HMG box-containing protein 1 (Hbp1) in Mus musculus

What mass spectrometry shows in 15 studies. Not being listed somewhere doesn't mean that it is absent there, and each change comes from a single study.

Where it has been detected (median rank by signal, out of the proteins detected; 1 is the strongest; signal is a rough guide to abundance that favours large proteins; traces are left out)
* MH22a cells — #3800 of 6300 (1 study)
* CD4+ T cells — #4100 of 7100 (1 study)
* hepatoma cells — #5800 of 8600 (1 study)

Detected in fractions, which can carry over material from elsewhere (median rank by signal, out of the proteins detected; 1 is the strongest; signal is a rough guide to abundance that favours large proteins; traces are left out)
* liver, nuclear extract — #220 of 6500 (1 study)
* kidney, nuclear extract — #1300 of 7200 (1 study)

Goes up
* subcellular fractions of mouse Ba/F3 cells expressing FLT3-ITD in the juxtamembrane domain; midostaurin (100 nM, 24 h) vs untreated: 5.6× (n=3)
* liver of male C57BL/6 mice; CCl4 vs olive oil control: 1.4× (n=3)
* quiescent primary lung fibroblasts from mice, grown to confluence in culture; 450 mOsm/l medium vs 350 mOsm/l control, both at 37 °C: 1.3× (n=2)

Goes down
* splenic follicular B cells from mice, sorted and activated in culture with anti-IgM and IL-4 for 24 h; Myc knockout vs control: 2.8× (n=3)
* primary B cells from mouse lymph nodes; activated vs naive: quantified only in Naive (n=3)
* CD19+ B cells sorted from lymph nodes of adult C57BL/6 mice; LPS and IL-4 (24 h) vs naive: quantified only in naive (n=3)
* B cells purified from lymph nodes of adult C57BL/6 mice; anti-CD40 (40 h) vs naive: 3.7× (n=3)
* B cells purified from lymph nodes of adult C57BL/6 mice; anti-CD40 + IL-4 (40 h) vs naive: 9.8× (n=3)
* B cells purified from lymph nodes of adult C57BL/6 mice; anti-IgM (40 h) vs naive: quantified only in naive (n=3)
* B cells purified from lymph nodes of adult C57BL/6 mice; anti-IgM + anti-CD40 (40 h) vs naive: quantified only in naive (n=3); this study has 2 more such comparisons
* primary CD4+ T cells from mice transduced with an empty vector; CD3/CD28 activation for 48 h vs non-stimulated, empty vector: quantified only in Control unstimulated (n=4)
* CD8+ T cells from wild-type mice; CD3/CD28 stimulation for 48 h vs not stimulated, Foxk1 knockout: 3.9× (n=4)
* EpCAM+ colonic epithelial cells sorted from distal colon of C57BL/6 mice; wild-type C. rodentium-attached cells (6 dpi) vs uninfected: 2× (n=3)
* EpCAM+ colonic epithelial cells sorted from distal colon of C57BL/6 mice; CRM12 C. rodentium-attached cells (6 dpi) vs uninfected: 1.8× (n=3)
* livers of adult female mice after 24 h fasting; hepatocyte Tsc1 knockout with RagA GTP vs wild type: 1.4× (n=4)
* quiescent primary lung fibroblasts from mice, grown to confluence in culture; 32 °C vs 37 °C, both in 350 mOsm/l medium: 1.3× (n=2)

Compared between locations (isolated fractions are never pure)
* Mus musculus nuclear extract; kidney vs liver, ZT4: 8.3× lower (n=3)
* Mus musculus nuclear extract; kidney vs liver, ZT7: 4.5× lower (n=3)
* Mus musculus nuclear extract; lung vs liver, ZT7: 11× lower (n=3)
* Mus musculus nuclear extract; lung vs liver, ZT10: 17× lower (n=3)

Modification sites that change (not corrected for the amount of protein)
* S135 phosphorylation (Q8R316): mouse Ba/F3 pro-B cells expressing JAK2; JAK2 V617F vs wild-type JAK2, both untreated: 2× lower (n=4)
* S135 phosphorylation (Q8R316): mouse Ba/F3 cells expressing FLT3-ITD with the insertion in the juxtamembrane domain; quizartinib (24 h) vs untreated: 6× higher (n=4)
* S135 phosphorylation (Q8R316): mouse Ba/F3 cells expressing FLT3-ITD with the insertion in the tyrosine kinase domain; quizartinib (24 h) vs untreated: 5× higher (n=4)
* S242 phosphorylation (Q8R316): quiescent primary lung fibroblasts from mice, grown to confluence in culture; 450 mOsm/l medium vs 350 mOsm/l control, both at 37 °C: 1.7× higher (n=2)
* S380 phosphorylation (Q8R316): mouse 3T3-L1 adipocytes differentiated in culture; insulin (100 nM, 10 min) vs no insulin, in control cells: quantified only in control insulin (n=6)
* S380 phosphorylation (Q8R316): mouse 3T3-L1 adipocytes differentiated in culture; insulin (100 nM, 10 min) vs no insulin, in TNF-treated cells: 5.6× lower (n=4)
* S380 phosphorylation (Q8R316): mouse Ba/F3 pro-B cells expressing JAK2; EPO vs untreated, wild-type JAK2: 2.8× higher (n=4)
* S380 phosphorylation (Q8R316): mouse Ba/F3 pro-B cells expressing JAK2; ruxolitinib and EPO vs EPO alone, wild-type JAK2: 3.8× lower (n=4)
* S380 phosphorylation (Q8R316): quiescent primary lung fibroblasts from mice, grown to confluence in culture; 450 mOsm/l medium vs 350 mOsm/l control, both at 37 °C: 1.5× higher (n=2)
* S380 phosphorylation (Q8R316): quiescent primary lung fibroblasts from mice, grown to confluence in culture; 32 °C vs 37 °C, both in 350 mOsm/l medium: 2.2× lower (n=2)
* S404 phosphorylation (Q8R316): mouse Ba/F3 pro-B cells expressing JAK2; JAK2 V617F vs wild-type JAK2, both untreated: quantified only in WT untreated (n=4)
* S432 phosphorylation (Q8R316): mouse Ba/F3 pro-B cells expressing JAK2 V617F; MEK inhibitor vs DMSO: 1.7× higher (n=4)